## Trimethylbenzene

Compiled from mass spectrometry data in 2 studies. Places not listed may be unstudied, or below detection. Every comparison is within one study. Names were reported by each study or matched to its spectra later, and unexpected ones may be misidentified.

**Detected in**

* feces (Homo sapiens) [1 study]

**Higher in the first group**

* vegan diet vs omnivore diet [stool of healthy adult volunteers]: 1.6x (n=8)
* age 2 months vs birth [feces of infants and young children]: 1.5x (n=40)